# Triticum aestivum LOC123180528 (40S ribosomal protein S4)

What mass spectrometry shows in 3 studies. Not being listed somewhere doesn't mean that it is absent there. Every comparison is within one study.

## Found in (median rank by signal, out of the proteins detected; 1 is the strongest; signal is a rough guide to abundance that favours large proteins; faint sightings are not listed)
leaf | no. 19 of 4100 (1 study)
root | no. 87 of 6100 (1 study)
endosperm transfer cells | no. 480 of 900 (1 study)
aleurone | no. 520 of 810 (1 study)

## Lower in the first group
drought (20% PEG-6000, 8 days) vs control — leaves of hydroponically grown wheat seedlings (cultivar Leningradskaya 6) — 1.4-fold (n=3)